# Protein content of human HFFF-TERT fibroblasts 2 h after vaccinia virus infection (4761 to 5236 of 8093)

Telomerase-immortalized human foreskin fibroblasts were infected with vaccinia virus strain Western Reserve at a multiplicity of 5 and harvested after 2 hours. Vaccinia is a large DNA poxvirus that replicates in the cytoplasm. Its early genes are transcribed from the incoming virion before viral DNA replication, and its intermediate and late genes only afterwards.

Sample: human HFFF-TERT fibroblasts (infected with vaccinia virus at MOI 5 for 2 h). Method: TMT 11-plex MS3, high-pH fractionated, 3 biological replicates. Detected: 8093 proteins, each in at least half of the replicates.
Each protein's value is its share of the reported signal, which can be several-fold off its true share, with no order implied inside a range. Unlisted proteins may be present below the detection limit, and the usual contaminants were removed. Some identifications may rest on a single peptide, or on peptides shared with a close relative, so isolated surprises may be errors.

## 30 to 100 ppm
Gene	Name	Matched species
AAAS	Aladin	Homo sapiens
AASS	Alpha-aminoadipic semialdehyde synthase, mitochondrial	Homo sapiens
ABCB7	Iron-sulfur clusters transporter ABCB7, mitochondrial	Homo sapiens
ABHD11	sn-1-specific diacylglycerol lipase ABHD11	Homo sapiens
ACAD11	Acyl-CoA dehydrogenase family member 11	Homo sapiens
ADCY9	Adenylate cyclase type 9	Homo sapiens
ADPGK	ADP-dependent glucokinase	Homo sapiens
AFG1L	AFG1-like ATPase	Homo sapiens
AGA	N(4)-(beta-N-acetylglucosaminyl)-L-asparaginase	Homo sapiens
AGAP3	Arf-GAP with GTPase, ANK repeat and PH domain-containing protein 3	Homo sapiens
AK6	Adenylate kinase isoenzyme 6	Homo sapiens
AKAP6	A-kinase anchor protein 6	Homo sapiens
ALKBH3	Alpha-ketoglutarate-dependent dioxygenase alkB homolog 3	Homo sapiens
ANAPC10	Anaphase-promoting complex subunit 10	Homo sapiens
ANAPC5	Anaphase-promoting complex subunit 5	Homo sapiens
ANGPT1	Angiopoietin-1	Homo sapiens
ANTXR2	Anthrax toxin receptor 2	Homo sapiens
AP1S2	AP-1 complex subunit sigma-2	Homo sapiens
ARF5	ADP-ribosylation factor 5	Homo sapiens
ARID3A	AT-rich interactive domain-containing protein 3A	Homo sapiens
ARL6	ADP-ribosylation factor-like protein 6	Homo sapiens
ARMC10	Armadillo repeat-containing protein 10	Homo sapiens
ARMH3	Armadillo-like helical domain-containing protein 3	Homo sapiens
ATF2	Cyclic AMP-dependent transcription factor ATF-2	Homo sapiens
ATF7	Cyclic AMP-dependent transcription factor ATF-7	Homo sapiens
ATP5F1EP2	ATP synthase subunit epsilon-like protein, mitochondrial	Homo sapiens
ATP9A	Probable phospholipid-transporting ATPase IIA	Homo sapiens
ATPAF1	ATP synthase mitochondrial F1 complex assembly factor 1	Homo sapiens
ATRN	Attractin	Homo sapiens
ATXN3	Ataxin-3	Homo sapiens
BAD	Bcl2-associated agonist of cell death	Homo sapiens
BLOC1S3	Biogenesis of lysosome-related organelles complex 1 subunit 3	Homo sapiens
BLOC1S6	Biogenesis of lysosome-related organelles complex 1 subunit 6	Homo sapiens
BMPR2	Bone morphogenetic protein receptor type-2	Homo sapiens
BNIP3	BCL2/adenovirus E1B 19 kDa protein-interacting protein 3	Homo sapiens
BOLA3	BolA-like protein 3	Homo sapiens
BRCC3	Lys-63-specific deubiquitinase BRCC36	Homo sapiens
BRD1	Bromodomain-containing protein 1	Homo sapiens
BRD7	Bromodomain-containing protein 7	Homo sapiens
BUD23	18S rRNA (guanine-N(7))-methyltransferase	Homo sapiens
C18orf21	UPF0711 protein C18orf21	Homo sapiens
C2CD2L	Phospholipid transfer protein C2CD2L	Homo sapiens
C2orf49	Ashwin	Homo sapiens
C3orf38	Uncharacterized protein C3orf38	Homo sapiens
CDH6	Cadherin-6	Homo sapiens
CDK9	Cyclin-dependent kinase 9	Homo sapiens
CEP135	Centrosomal protein of 135 kDa	Homo sapiens
CERCAM	Inactive glycosyltransferase 25 family member 3	Homo sapiens
CHCHD2	Coiled-coil-helix-coiled-coil-helix domain-containing protein 2	Homo sapiens
CHD1L	Chromodomain-helicase-DNA-binding protein 1-like	Homo sapiens
CHD6	Chromodomain-helicase-DNA-binding protein 6	Homo sapiens
CHEK2	Serine/threonine-protein kinase Chk2	Homo sapiens
CIC	Protein capicua homolog	Homo sapiens
CKAP2L	Cytoskeleton-associated protein 2-like	Homo sapiens
CLPTM1L	Lipid scramblase CLPTM1L	Homo sapiens
COA3	Cytochrome c oxidase assembly factor 3 homolog, mitochondrial	Homo sapiens
COA4	Cytochrome c oxidase assembly factor 4 homolog, mitochondrial	Homo sapiens
COA7	Cytochrome c oxidase assembly factor 7	Homo sapiens
COL5A3	Collagen alpha-3(V) chain	Homo sapiens
CRIP1	Cysteine-rich protein 1	Homo sapiens
CRLF3	Cytokine receptor-like factor 3	Homo sapiens
CTBS	Di-N-acetylchitobiase	Homo sapiens
CTSV	Cathepsin L2	Homo sapiens
CTU2	Cytoplasmic tRNA 2-thiolation protein 2	Homo sapiens
CWF19L2	CWF19-like protein 2	Homo sapiens
CYB5B	Cytochrome b5 type B	Homo sapiens
CYB5R4	Cytochrome b5 reductase 4	Homo sapiens
DAAM2	Disheveled-associated activator of morphogenesis 2	Homo sapiens
DAXX	Death domain-associated protein 6	Homo sapiens
DCAF8	DDB1- and CUL4-associated factor 8	Homo sapiens
DCBLD1	Discoidin, CUB and LCCL domain-containing protein 1	Homo sapiens
DCXR	L-xylulose reductase	Homo sapiens
DENND4C	DENN domain-containing protein 4C	Homo sapiens
DIPK2A	Divergent protein kinase domain 2A	Homo sapiens
DKK1	Dickkopf-related protein 1	Homo sapiens
DLG2	Disks large homolog 2	Homo sapiens
DMAP1	DNA methyltransferase 1-associated protein 1	Homo sapiens
DPH2	2-(3-amino-3-carboxypropyl)histidine synthase subunit 2	Homo sapiens
DPP7	Dipeptidyl peptidase 2	Homo sapiens
DPP8	Dipeptidyl peptidase 8	Homo sapiens
DTL	Denticleless protein homolog	Homo sapiens
DUSP3	Dual specificity protein phosphatase 3	Homo sapiens
DVL3	Segment polarity protein dishevelled homolog DVL-3	Homo sapiens
DYNLT1	Dynein light chain Tctex-type 1	Homo sapiens
EIF1AD	Probable RNA-binding protein EIF1AD	Homo sapiens
ELF1	ETS-related transcription factor Elf-1	Homo sapiens
EPB41	Protein 4.1	Homo sapiens
EPHB4	Ephrin type-B receptor 4	Homo sapiens
F3	Tissue factor	Homo sapiens
FAM20B	Glycosaminoglycan xylosylkinase	Homo sapiens
FBXO11	F-box only protein 11	Homo sapiens
FGD1	FYVE, RhoGEF and PH domain-containing protein 1	Homo sapiens
FNTB	Protein farnesyltransferase subunit beta	Homo sapiens
FOXP1	Forkhead box protein P1	Homo sapiens
FTL	Ferritin light chain	Homo sapiens
FZD6	Frizzled-6	Homo sapiens
GAA	Lysosomal alpha-glucosidase	Homo sapiens
GABPB1	GA-binding protein subunit beta-1	Homo sapiens
GALM	Galactose mutarotase	Homo sapiens
GALNT4	Polypeptide N-acetylgalactosaminyltransferase 4	Homo sapiens
GAS2L1	GAS2-like protein 1	Homo sapiens
GET4	Golgi to ER traffic protein 4 homolog	Homo sapiens
GHDC	GH3 domain-containing protein	Homo sapiens
GIGYF1	GRB10-interacting GYF protein 1	Homo sapiens
GINM1	Glycoprotein integral membrane protein 1	Homo sapiens
GLCE	D-glucuronyl C5-epimerase	Homo sapiens
GLIPR1	Glioma pathogenesis-related protein 1	Homo sapiens
GLIPR2	Golgi-associated plant pathogenesis-related protein 1	Homo sapiens
GLRX	Glutaredoxin-1	Homo sapiens
GNPDA2	Glucosamine-6-phosphate deaminase 2	Homo sapiens
GOLT1B	Vesicle transport protein GOT1B	Homo sapiens
GPATCH2	G patch domain-containing protein 2	Homo sapiens
GPD1L	Glycerol-3-phosphate dehydrogenase 1-like protein	Homo sapiens
GPRASP2	G-protein coupled receptor-associated sorting protein 2	Homo sapiens
GPSM2	G-protein-signaling modulator 2	Homo sapiens
GTF2A2	Transcription initiation factor IIA subunit 2	Homo sapiens
GTF2H3	General transcription factor IIH subunit 3	Homo sapiens
HACD2	Very-long-chain (3R)-3-hydroxyacyl-CoA dehydratase 2	Homo sapiens
HARS2	Histidine--tRNA ligase, mitochondrial	Homo sapiens
HAUS6	HAUS augmin-like complex subunit 6	Homo sapiens
HDAC4	Histone deacetylase 4	Homo sapiens
HMG20A	High mobility group protein 20A	Homo sapiens
HMG20B	SWI/SNF-related matrix-associated actin-dependent regulator of chromatin subfamily E member 1-related	Homo sapiens
HS2ST1	Heparan sulfate 2-O-sulfotransferase 1	Homo sapiens
ICAM5	Intercellular adhesion molecule 5	Homo sapiens
ID1	DNA-binding protein inhibitor ID-1	Homo sapiens
IFRD1	Interferon-related developmental regulator 1	Homo sapiens
IFT20	Intraflagellar transport protein 20 homolog	Homo sapiens
IGFBP3	Insulin-like growth factor-binding protein 3	Homo sapiens
ING1	Inhibitor of growth protein 1	Homo sapiens
JUND	Transcription factor JunD	Homo sapiens
KCTD15	BTB/POZ domain-containing protein KCTD15	Homo sapiens
KCTD3	BTB/POZ domain-containing protein KCTD3	Homo sapiens
KDM3A	Lysine-specific demethylase 3A	Homo sapiens
KHDRBS3	KH domain-containing, RNA-binding, signal transduction-associated protein 3	Homo sapiens
KIAA0586	Protein TALPID3	Homo sapiens
L3MBTL3	Lethal(3)malignant brain tumor-like protein 3	Homo sapiens
LENG8	Leukocyte receptor cluster member 8	Homo sapiens
LHPP	Phospholysine phosphohistidine inorganic pyrophosphate phosphatase	Homo sapiens
LIN7C	Protein lin-7 homolog C	Homo sapiens
LIX1L	LIX1-like protein	Homo sapiens
LMBRD2	G-protein coupled receptor-associated protein LMBRD2	Homo sapiens
LPIN2	Phosphatidate phosphatase LPIN2	Homo sapiens
MAN1B1	Endoplasmic reticulum mannosyl-oligosaccharide 1,2-alpha-mannosidase	Homo sapiens
MED27	Mediator of RNA polymerase II transcription subunit 27	Homo sapiens
METTL26	Methyltransferase-like 26	Homo sapiens
MGAT2	Alpha-1,6-mannosyl-glycoprotein 2-beta-N-acetylglucosaminyltransferase	Homo sapiens
MGST1	Microsomal glutathione S-transferase 1	Homo sapiens
MMAB	Corrinoid adenosyltransferase MMAB	Homo sapiens
MMTAG2	Multiple myeloma tumor-associated protein 2	Homo sapiens
MROH1	Maestro heat-like repeat-containing protein family member 1	Homo sapiens
MRPL20	Large ribosomal subunit protein bL20m	Homo sapiens
MRPL21	Large ribosomal subunit protein bL21m	Homo sapiens
MRPL4	Large ribosomal subunit protein uL4m	Homo sapiens
MRPL49	Large ribosomal subunit protein mL49	Homo sapiens
MRPL53	Large ribosomal subunit protein mL53	Homo sapiens
MRTFA	Myocardin-related transcription factor A	Homo sapiens
MSI2	RNA-binding protein Musashi homolog 2	Homo sapiens
MSTO1	Protein misato homolog 1	Homo sapiens
MTARC2	Mitochondrial amidoxime reducing component 2	Homo sapiens
MTIF2	Translation initiation factor IF-2, mitochondrial	Homo sapiens
MYEF2	Myelin expression factor 2	Homo sapiens
NAA30	N-alpha-acetyltransferase 30	Homo sapiens
NAB2	NGFI-A-binding protein 2	Homo sapiens
NAPRT	Nicotinate phosphoribosyltransferase	Homo sapiens
NCAPH2	Condensin-2 complex subunit H2	Homo sapiens
NCOA4	Nuclear receptor coactivator 4	Homo sapiens
NDUFAF4	NADH dehydrogenase [ubiquinone] 1 alpha subcomplex assembly factor 4	Homo sapiens
NDUFB4	NADH dehydrogenase [ubiquinone] 1 beta subcomplex subunit 4	Homo sapiens
NEO1	Neogenin	Homo sapiens
NEPRO	Nucleolus and neural progenitor protein	Homo sapiens
NFIX	Nuclear factor 1 X-type	Homo sapiens
NFKBIE	NF-kappa-B inhibitor epsilon	Homo sapiens
NHEJ1	Non-homologous end-joining factor 1	Homo sapiens
NOL7	U3 small nucleolar RNA-associated protein NOL7	Homo sapiens
NR2C2AP	Nuclear receptor 2C2-associated protein	Homo sapiens
NUAK1	NUAK family SNF1-like kinase 1	Homo sapiens
NUBP1	Cytosolic Fe-S cluster assembly factor NUBP1	Homo sapiens
OBSL1	Obscurin-like protein 1	Homo sapiens
OCIAD2	OCIA domain-containing protein 2	Homo sapiens
OPG019	Pro-Viral epidermal growth factor	Vaccinia virus
OPG036	Protein OPG036	Vaccinia virus
OSGEP	tRNA N6-adenosine threonylcarbamoyltransferase	Homo sapiens
OSTM1	Osteopetrosis-associated transmembrane protein 1	Homo sapiens
OXA1L	Mitochondrial inner membrane protein OXA1L	Homo sapiens
P4HTM	Transmembrane prolyl 4-hydroxylase	Homo sapiens
PAAF1	Proteasomal ATPase-associated factor 1	Homo sapiens
PAM	Peptidyl-glycine alpha-amidating monooxygenase	Homo sapiens
PARP2	Poly [ADP-ribose] polymerase 2	Homo sapiens
PCCB	Propionyl-CoA carboxylase beta chain, mitochondrial	Homo sapiens
PCDHGC3	Protocadherin gamma-C3	Homo sapiens
PCGF2	Polycomb group RING finger protein 2	Homo sapiens
PDK1	[Pyruvate dehydrogenase (acetyl-transferring)] kinase isozyme 1, mitochondrial	Homo sapiens
PDRG1	p53 and DNA damage-regulated protein 1	Homo sapiens
PEAR1	Platelet endothelial aggregation receptor 1	Homo sapiens
PEF1	Peflin	Homo sapiens
PFDN4	Prefoldin subunit 4	Homo sapiens
PHACTR4	Phosphatase and actin regulator 4	Homo sapiens
PHC3	Polyhomeotic-like protein 3	Homo sapiens
PHF10	PHD finger protein 10	Homo sapiens
PHF20L1	PHD finger protein 20-like protein 1	Homo sapiens
PHKA2	Phosphorylase b kinase regulatory subunit alpha, liver isoform	Homo sapiens
PHRF1	PHD and RING finger domain-containing protein 1	Homo sapiens
PIEZO1	Piezo-type mechanosensitive ion channel component 1	Homo sapiens
PIGG	GPI ethanolamine phosphate transferase 2, catalytic subunit	Homo sapiens
PIH1D1	PIH1 domain-containing protein 1	Homo sapiens
PINX1	PIN2/TERF1-interacting telomerase inhibitor 1	Homo sapiens
PKIG	cAMP-dependent protein kinase inhibitor gamma	Homo sapiens
PLCH1	1-phosphatidylinositol 4,5-bisphosphate phosphodiesterase eta-1	Homo sapiens
PLXNA3	Plexin-A3	Homo sapiens
PNPLA8	Calcium-independent phospholipase A2-gamma	Homo sapiens
POLR2G	DNA-directed RNA polymerase II subunit RPB7	Homo sapiens
POLR3E	DNA-directed RNA polymerase III subunit RPC5	Homo sapiens
PPP2R2B	Serine/threonine-protein phosphatase 2A 55 kDa regulatory subunit B beta isoform	Homo sapiens
PRCP	Lysosomal Pro-X carboxypeptidase	Homo sapiens
PRDM2	PR domain zinc finger protein 2	Homo sapiens
PREB	Guanine nucleotide-exchange factor SEC12	Homo sapiens
PRKAB2	5'-AMP-activated protein kinase subunit beta-2	Homo sapiens
PRMT9	Protein arginine N-methyltransferase 9	Homo sapiens
PRR14	Proline-rich protein 14	Homo sapiens
PTGR2	Prostaglandin reductase 2	Homo sapiens
PTGS2	Prostaglandin G/H synthase 2	Homo sapiens
PTP4A1	Protein tyrosine phosphatase type IVA 1	Homo sapiens
PTPN9	Tyrosine-protein phosphatase non-receptor type 9	Homo sapiens
PTRHD1	Putative peptidyl-tRNA hydrolase PTRHD1	Homo sapiens
PUDP	Pseudouridine-5'-phosphatase	Homo sapiens
PYGO2	Pygopus homolog 2	Homo sapiens
QSER1	Glutamine and serine-rich protein 1	Homo sapiens
QTRT2	Queuine tRNA-ribosyltransferase accessory subunit 2	Homo sapiens
R3HCC1L	Coiled-coil domain-containing protein R3HCC1L	Homo sapiens
R3HDM4	R3H domain-containing protein 4	Homo sapiens
RAB22A	Ras-related protein Rab-22A	Homo sapiens
RAB30	Ras-related protein Rab-30	Homo sapiens
RAB3A	Ras-related protein Rab-3A	Homo sapiens
RAB4A	Ras-related protein Rab-4A	Homo sapiens
RANBP6	Ran-binding protein 6	Homo sapiens
RAP2B	Ras-related protein Rap-2b	Homo sapiens
RASA4B	Ras GTPase-activating protein 4B	Homo sapiens
RBM45	RNA-binding protein 45	Homo sapiens
RBMS1	RNA-binding motif, single-stranded-interacting protein 1	Homo sapiens
RGPD5	RANBP2-like and GRIP domain-containing protein 5/6	Homo sapiens
RGS19	Regulator of G-protein signaling 19	Homo sapiens
RGS3	Regulator of G-protein signaling 3	Homo sapiens
RIOK3	Serine/threonine-protein kinase RIO3	Homo sapiens
RIOX2	Ribosomal oxygenase 2	Homo sapiens
RNF2	E3 ubiquitin-protein ligase RING2	Homo sapiens
RPIA	Ribose-5-phosphate isomerase	Homo sapiens
RPS29	Small ribosomal subunit protein uS14	Homo sapiens
RPS6KA6	Ribosomal protein S6 kinase alpha-6	Homo sapiens
RSRC2	Arginine/serine-rich coiled-coil protein 2	Homo sapiens
SAP30BP	SAP30-binding protein	Homo sapiens
SCAPER	S phase cyclin A-associated protein in the endoplasmic reticulum	Homo sapiens
SCLY	Selenocysteine lyase	Homo sapiens
SCRN2	Secernin-2	Homo sapiens
SCUBE3	Signal peptide, CUB and EGF-like domain-containing protein 3	Homo sapiens
SDC1	Syndecan-1	Homo sapiens
SDF2L1	Stromal cell-derived factor 2-like protein 1	Homo sapiens
SECISBP2L	Selenocysteine insertion sequence-binding protein 2-like	Homo sapiens
SELENOM	Selenoprotein M	Homo sapiens
SERPINF1	Pigment epithelium-derived factor	Homo sapiens
SH3BP5L	SH3 domain-binding protein 5-like	Homo sapiens
SIK3	Serine/threonine-protein kinase SIK3	Homo sapiens
SINHCAF	SIN3-HDAC complex-associated factor	Homo sapiens
SKA2	Spindle and kinetochore-associated protein 2	Homo sapiens
SLC16A7	Monocarboxylate transporter 2	Homo sapiens
SLC25A10	Mitochondrial dicarboxylate carrier	Homo sapiens
SLC38A1	Sodium-coupled neutral amino acid symporter 1	Homo sapiens
SLC44A1	Choline transporter-like protein 1	Homo sapiens
SMAD3	Mothers against decapentaplegic homolog 3	Homo sapiens
SMG7	Nonsense-mediated mRNA decay factor SMG7	Homo sapiens
SMYD3	Histone-lysine N-methyltransferase SMYD3	Homo sapiens
SPOUT1	28S rRNA (uridine-N(3))-methyltransferase	Homo sapiens
SSNA1	Microtubule nucleation factor SSNA1	Homo sapiens
ST7	Suppressor of tumorigenicity 7 protein	Homo sapiens
STEEP1	STING ER exit protein	Homo sapiens
STIM2	Stromal interaction molecule 2	Homo sapiens
STX8	Syntaxin-8	Homo sapiens
SUDS3	Sin3 histone deacetylase corepressor complex component SDS3	Homo sapiens
SYNJ2BP	Synaptojanin-2-binding protein	Homo sapiens
TAF1	Transcription initiation factor TFIID subunit 1	Homo sapiens
TAF5	Transcription initiation factor TFIID subunit 5	Homo sapiens
TAF6	Transcription initiation factor TFIID subunit 6	Homo sapiens
TARS2	Threonine--tRNA ligase, mitochondrial	Homo sapiens
TCAF2	TRPM8 channel-associated factor 2	Homo sapiens
TCF12	Transcription factor 12	Homo sapiens
TELO2	Telomere length regulation protein TEL2 homolog	Homo sapiens
TGFB1	Transforming growth factor beta-1 proprotein	Homo sapiens
THADA	tRNA (32-2'-O)-methyltransferase regulator THADA	Homo sapiens
THOC6	THO complex subunit 6	Homo sapiens
TIMM9	Mitochondrial import inner membrane translocase subunit Tim9	Homo sapiens
TMEM115	Transmembrane protein 115	Homo sapiens
TMEM245	Transmembrane protein 245	Homo sapiens
TMEM59	Transmembrane protein 59	Homo sapiens
TMSB10	Thymosin beta-10	Homo sapiens
TNFAIP2	Tumor necrosis factor alpha-induced protein 2	Homo sapiens
TNFRSF11B	Tumor necrosis factor receptor superfamily member 11B	Homo sapiens
TOP3B	DNA topoisomerase 3-beta-1	Homo sapiens
TPBG	Trophoblast glycoprotein	Homo sapiens
TRAF3	TNF receptor-associated factor 3	Homo sapiens
TRAPPC6B	Trafficking protein particle complex subunit 6B	Homo sapiens
TRIM22	E3 ubiquitin-protein ligase TRIM22	Homo sapiens
TRIM24	Transcription intermediary factor 1-alpha	Homo sapiens
TRIM65	E3 ubiquitin-protein ligase TRIM65	Homo sapiens
TRMT61A	tRNA (adenine(58)-N(1))-methyltransferase catalytic subunit TRMT61A	Homo sapiens
TRMU	Mitochondrial tRNA-specific 2-thiouridylase 1	Homo sapiens
TRPM4	Transient receptor potential cation channel subfamily M member 4	Homo sapiens
TTYH3	Protein tweety homolog 3	Homo sapiens
TVP23B	Golgi apparatus membrane protein TVP23 homolog B	Homo sapiens
UBA7	Ubiquitin-like modifier-activating enzyme 7	Homo sapiens
UBE2D3	Ubiquitin-conjugating enzyme E2 D3	Homo sapiens
UBE2G1	Ubiquitin-conjugating enzyme E2 G1	Homo sapiens
UBE2S	Ubiquitin-conjugating enzyme E2 S	Homo sapiens
UBE3B	Ubiquitin-protein ligase E3B	Homo sapiens
UBL7	Ubiquitin-like protein 7	Homo sapiens
UNC119	Protein unc-119 homolog A	Homo sapiens
UNK	RING finger protein unkempt homolog	Homo sapiens
UQCC2	Ubiquinol-cytochrome c reductase complex assembly factor 2	Homo sapiens
USP33	Ubiquitin carboxyl-terminal hydrolase 33	Homo sapiens
VACWR173	Protein A47	Vaccinia virus
VAMP2	Vesicle-associated membrane protein 2	Homo sapiens
VAMP3	Vesicle-associated membrane protein 3	Homo sapiens
VPS13D	Intermembrane lipid transfer protein VPS13D	Homo sapiens
VTI1B	Vesicle transport through interaction with t-SNAREs homolog 1B	Homo sapiens
WDR81	WD repeat-containing protein 81	Homo sapiens
WIPF1	WAS/WASL-interacting protein family member 1	Homo sapiens
WIPF2	WAS/WASL-interacting protein family member 2	Homo sapiens
WIPI2	WD repeat domain phosphoinositide-interacting protein 2	Homo sapiens
WWP2	NEDD4-like E3 ubiquitin-protein ligase WWP2	Homo sapiens
XPNPEP3	Xaa-Pro aminopeptidase 3	Homo sapiens
XPO6	Exportin-6	Homo sapiens
ZBTB8OS	Protein archease	Homo sapiens
ZCCHC9	Zinc finger CCHC domain-containing protein 9	Homo sapiens
ZFYVE9	Zinc finger FYVE domain-containing protein 9	Homo sapiens
ZNF22	Zinc finger protein 22	Homo sapiens
ZNF280D	Zinc finger protein 280D	Homo sapiens
ZNF532	Zinc finger protein 532	Homo sapiens

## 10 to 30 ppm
Symbol	Protein
ABCB10	ATP-binding cassette sub-family B member 10, mitochondrial
ACACB	Acetyl-CoA carboxylase 2
ACSF3	Malonate--CoA ligase ACSF3, mitochondrial
ACYP2	Acylphosphatase-2
ADGRA2	Adhesion G protein-coupled receptor A2
AGO3	Protein argonaute-3
AGPAT2	1-acyl-sn-glycerol-3-phosphate acyltransferase beta
AKT1S1	Proline-rich AKT1 substrate 1
AMFR	E3 ubiquitin-protein ligase AMFR
ANKRD50	Ankyrin repeat domain-containing protein 50
APLF	Aprataxin and PNK-like factor
ARHGAP23	Rho GTPase-activating protein 23
ATG4B	Cysteine protease ATG4B
BCL7C	B-cell CLL/lymphoma 7 protein family member C
BLTP3A	Bridge-like lipid transfer protein family member 3A
BLZF1	Golgin-45
BRAT1	Integrator complex assembly factor BRAT1
C19orf47	Uncharacterized protein C19orf47
CACUL1	CDK2-associated and cullin domain-containing protein 1
CAMLG	Guided entry of tail-anchored proteins factor CAMLG
CASP6	Caspase-6
CASP8	Caspase-8
CBX6	Chromobox protein homolog 6
CCNL1	Cyclin-L1
CCP110	Centriolar coiled-coil protein of 110 kDa
CDS2	Phosphatidate cytidylyltransferase 2
CEP128	Centrosomal protein of 128 kDa
CHCHD1	Small ribosomal subunit protein mS37
CHFR	E3 ubiquitin-protein ligase CHFR
CHMP6	Charged multivesicular body protein 6
CKS2	Cyclin-dependent kinases regulatory subunit 2
CLK1	Dual specificity protein kinase CLK1
CLP1	Polyribonucleotide 5'-hydroxyl-kinase Clp1
COA6	Cytochrome c oxidase assembly factor 6 homolog
COPRS	Coordinator of PRMT5 and differentiation stimulator
CPQ	Carboxypeptidase Q
CRTC3	CREB-regulated transcription coactivator 3
CUTC	Copper homeostasis protein cutC homolog
DCAF16	DDB1- and CUL4-associated factor 16
EMC10	ER membrane protein complex subunit 10
ETV6	Transcription factor ETV6
EXOSC5	Exosome complex component RRP46
F2R	Proteinase-activated receptor 1
FEM1B	Protein fem-1 homolog B
FERMT1	Fermitin family homolog 1
FEZ2	Fasciculation and elongation protein zeta-2
FIGNL1	Fidgetin-like protein 1
FIS1	Mitochondrial fission 1 protein
FLCN	Folliculin
FLI1	Friend leukemia integration 1 transcription factor
FUCA2	Plasma alpha-L-fucosidase
GAB1	GRB2-associated-binding protein 1
GDAP2	Ganglioside-induced differentiation-associated protein 2
GPATCH11	G patch domain-containing protein 11
GRK6	G protein-coupled receptor kinase 6
GTF2H2C	General transcription factor IIH subunit 2-like protein
HEG1	Protein HEG homolog 1
INTS10	Integrator complex subunit 10
IQSEC2	IQ motif and SEC7 domain-containing protein 2
KIAA0930	Uncharacterized protein KIAA0930
KIF22	Kinesin-like protein KIF22
L3HYPDH	Trans-3-hydroxy-L-proline dehydratase
LCOR	Ligand-dependent corepressor
MAST2	Microtubule-associated serine/threonine-protein kinase 2
MED13L	Mediator of RNA polymerase II transcription subunit 13-like
MEN1	Menin
MIEN1	Migration and invasion enhancer 1
MINDY3	Ubiquitin carboxyl-terminal hydrolase MINDY-3
MOCS3	Adenylyltransferase and sulfurtransferase MOCS3
MRPL10	Large ribosomal subunit protein uL10m
MRPL57	Large ribosomal subunit protein mL63
MRPL58	Large ribosomal subunit protein mL62
MSRB2	Methionine-R-sulfoxide reductase B2, mitochondrial
MTMR12	Myotubularin-related protein 12
MUC5B	Mucin-5B
NBEAL1	Neurobeachin-like protein 1
NBR1	Next to BRCA1 gene 1 protein
NDUFA5	NADH dehydrogenase [ubiquinone] 1 alpha subcomplex subunit 5
NDUFAF1	Complex I intermediate-associated protein 30, mitochondrial
NEU1	Sialidase-1
NIN	Ninein
NISCH	Nischarin
NRDE2	Nuclear exosome regulator NRDE2
ORC4	Origin recognition complex subunit 4
PCIF1	mRNA (2'-O-methyladenosine-N(6)-)-methyltransferase
PDCD2	Programmed cell death protein 2
PISD	Phosphatidylserine decarboxylase proenzyme, mitochondrial
PJA2	E3 ubiquitin-protein ligase Praja-2
PLA2G15	Lysosomal phospholipase A and acyltransferase
PODXL	Podocalyxin
POLE3	DNA polymerase epsilon subunit 3
POLR2K	DNA-directed RNA polymerases I, II, and III subunit RPABC4
POMK	Protein O-mannose kinase
POMP	Proteasome maturation protein
POP7	Ribonuclease P protein subunit p20
PRPF39	Pre-mRNA-processing factor 39
PRR12	Proline-rich protein 12
PSMG3	Proteasome assembly chaperone 3
PTDSS2	Phosphatidylserine synthase 2
RBMXL3	RNA-binding motif protein, X-linked-like-3
RFX5	DNA-binding protein RFX5
RNF34	E3 ubiquitin-protein ligase RNF34
RP9	Retinitis pigmentosa 9 protein
RPF1	Ribosome production factor 1
RPP38	Ribonuclease P protein subunit p38
SAP130	Histone deacetylase complex subunit SAP130
SENP6	Sentrin-specific protease 6
SMAD5	Mothers against decapentaplegic homolog 5
SOWAHC	Ankyrin repeat domain-containing protein SOWAHC
SPPL2A	Signal peptide peptidase-like 2A
SRSF8	Serine/arginine-rich splicing factor 8
SYTL4	Synaptotagmin-like protein 4
TAF10	Transcription initiation factor TFIID subunit 10
TAF7	Transcription initiation factor TFIID subunit 7
TAPT1	Transmembrane anterior posterior transformation protein 1 homolog
TFCP2	Alpha-globin transcription factor CP2
TFE3	Transcription factor E3
TLE3	Transducin-like enhancer protein 3
TMEM120A	Transmembrane protein 120A
TMEM87A	Transmembrane protein 87A
TMEM9B	Transmembrane protein 9B
TNIP1	TNFAIP3-interacting protein 1
TP53RK	EKC/KEOPS complex subunit TP53RK
TPRG1L	Tumor protein p63-regulated gene 1-like protein
TRA2A	Transformer-2 protein homolog alpha
TRHDE	Thyrotropin-releasing hormone-degrading ectoenzyme
TRPM7	Transient receptor potential cation channel subfamily M member 7
TRPS1	Zinc finger transcription factor Trps1
TSPAN6	Tetraspanin-6
TTPAL	Alpha-tocopherol transfer protein-like
UBAC1	Ubiquitin-associated domain-containing protein 1
USP22	Ubiquitin carboxyl-terminal hydrolase 22
WDR19	WD repeat-containing protein 19
WDR35	WD repeat-containing protein 35
WDR45B	WD repeat domain phosphoinositide-interacting protein 3
WWC3	Protein WWC3
ZBTB7A	Zinc finger and BTB domain-containing protein 7A
ZFP36L2	mRNA decay activator protein ZFP36L2
ZNF521	Zinc finger protein 521
ZNF787	Zinc finger protein 787